# Sus scrofa TPPP3 (Tubulin polymerization-promoting protein family member 3) [F1S2I8]

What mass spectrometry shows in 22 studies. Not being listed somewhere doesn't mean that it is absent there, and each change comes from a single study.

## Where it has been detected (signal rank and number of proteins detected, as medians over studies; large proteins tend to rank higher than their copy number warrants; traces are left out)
* longissimus dorsi muscle; rank 350 of 5100 (1 study)
* lung lower lobe; rank 300 of 3200 (1 study)
* lung upper lobe; rank 300 of 2900 (1 study)
* lung; rank 380 of 4200 (2 studies, 320 to 440)
* skeletal muscle; rank 180 of 780 (1 study)
* endometrium; rank 620 of 5100 (1 study)
* airway leukocytes; rank 440 of 2400 (1 study)
* lung; rank 530 of 2800 (2 studies, 40 to 1000)
* caudate nucleus; rank 730 of 5100 (1 study)
* skeletal muscle; rank 770 of 3000 (1 study)
* breast; rank 810 of 2200 (1 study)
* heart; rank 870 of 2400 (1 study)
* cerebral cortex; rank 1300 of 4600 (1 study)
* fermented sausage (Sus scrofa with Lactococcus lactis); rank 930 of 1900 (1 study)
* vocal fold; rank 860 of 1600 (1 study)
* heart left ventricle; rank 1700 of 3500 (1 study)
* granulosa cells; rank 1900 of 4300 (1 study)
* pancreas; rank 3500 of 6500 (2 studies, 2200 to 4800)
* pituitary gland; rank 4100 of 6400 (1 study)
* pancreatic ductal organoids; rank 5500 of 8300 (1 study)

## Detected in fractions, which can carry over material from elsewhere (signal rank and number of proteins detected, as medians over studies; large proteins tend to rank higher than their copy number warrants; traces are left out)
* small intestine, decellularized extracellular matrix; rank 130 of 730 (1 study)
* stomach, decellularized extracellular matrix; rank 160 of 660 (1 study)

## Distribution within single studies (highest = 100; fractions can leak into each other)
* distal colon 100, proximal colon 68, jejunum 49

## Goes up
* skeletal muscle (tibialis cranialis) of 3.5-month-old pigs; Duchenne muscular dystrophy model (DMD exon 52 deletion) vs wild type: 3.3x (n=3)

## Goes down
* longissimus dorsi muscle of small-body Lijiang pigs; 6 months vs 0 months old, small-body Lijiang pigs: 4.8x (n=3)